**Rattus norvegicus Ube2l3, E2 ubiquitin-conjugating enzyme**

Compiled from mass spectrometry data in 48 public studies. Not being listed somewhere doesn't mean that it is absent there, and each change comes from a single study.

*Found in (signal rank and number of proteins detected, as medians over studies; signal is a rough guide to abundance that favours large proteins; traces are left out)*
- spermatids  rank 190 of 4200 (1 study)
- spermatocytes  rank 240 of 4300 (1 study)
- PC12 cells  rank 250 of 3900 (1 study)
- cultured neuronal cells  rank 320 of 6300 (1 study)
- glomerulus  rank 410 of 6200 (1 study)
- thymus  rank 350 of 3800 (1 study)
- trigeminal ganglion  rank 480 of 4800 (1 study)
- spinal dorsal horn  rank 290 of 1700 (1 study)
- spinal cord  rank 590 of 6700 (2 studies, 430 to 750)
- kidney tubules  rank 560 of 5900 (1 study)
- INS-1E cells  rank 590 of 6300 (2 studies, 470 to 710)
- astrocytes  rank 500 of 3700 (1 study)
- ovary  rank 430 of 2400 (1 study)
- testis  rank 600 of 4400 (2 studies, 530 to 660)
- submandibular gland  rank 640 of 4700 (1 study)
- right ventricle  rank 700 of 5300 (1 study)
- left ventricle  rank 710 of 5400 (1 study)
- NR8383 cells  rank 790 of 6000 (1 study)
- left atrium  rank 770 of 5600 (1 study)
- hippocampus  rank 750 of 5200 (4 studies, 390 to 850)
- heart  rank 730 of 4600 (5 studies, 550 to 1500)
- right atrium  rank 850 of 5700 (1 study)
- heart left ventricle  rank 680 of 3300 (3 studies, 480 to 1100)
- lung  rank 1100 of 7600 (2 studies, 1100 to 1200)
- cerebellar white matter  rank 920 of 4900 (1 study)
- oligodendrocyte precursor cells  rank 800 of 3400 (1 study)
- bone marrow mesenchymal stromal cells  rank 1200 of 7300 (1 study)
- frontal cortex  rank 1100 of 5800 (2 studies, 690 to 1500)
- bronchoalveolar lavage fluid  rank 510 of 1100 (1 study)
- cardiomyocytes  rank 1300 of 5500 (1 study)
- Sertoli cells  rank 1100 of 4400 (1 study)
- skeletal muscle  rank 1000 of 3400 (1 study)
- kidney  rank 1300 of 5100 (3 studies, 970 to 1800)
- blood  rank 720 of 1400 (1 study)
- cerebellum molecular layer  rank 1400 of 5100 (1 study)
- visual cortex  rank 920 of 1900 (1 study)
- neurointermediate lobe of pituitary  rank 1900 of 7400 (2 studies, 1500 to 2300)
- R28 cells  rank 1600 of 4200 (1 study)
- atrial cardiomyocytes  rank 1800 of 4400 (1 study)
- liver  rank 1600 of 3500 (3 studies, 930 to 1700)
- cardiomyocyte-neuron co-culture  rank 1400 of 2500 (1 study)

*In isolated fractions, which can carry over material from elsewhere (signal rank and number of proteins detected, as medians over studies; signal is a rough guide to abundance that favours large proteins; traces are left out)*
- INS-1E cells, cytoplasm  rank 170 of 6800 (1 study)
- cultured neuronal cells, culture medium  rank 170 of 2900 (1 study)
- juxtamedullary renal cortex, depleted of abundant proteins  rank 310 of 1500 (1 study)
- outer renal cortex, depleted of abundant proteins  rank 320 of 1500 (1 study)
- liver, microsomes  rank 900 of 5400 (1 study)
- frontal cortex, synaptosomes  rank 1800 of 6700 (1 study)

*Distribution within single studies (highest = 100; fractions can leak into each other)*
- testis 100, lung 53, skeletal muscle 53, kidney 48
- testis 100, brain 60, kidney 50, liver 46
- fractions of INS-1E cells: cytoplasm 100, whole 25, membranes 1, nucleus 1

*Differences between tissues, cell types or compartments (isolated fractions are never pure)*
- cytoplasm vs total lysate, in Rattus norvegicus INS-1E cells: 2.8x higher (n=3)
- membrane fraction vs total lysate, in Rattus norvegicus INS-1E cells: 64x lower (n=3)
- nucleus vs total lysate, in Rattus norvegicus INS-1E cells: 55x lower (n=3)
- testis vs kidney, in Rattus norvegicus: 2.1x higher (n=4)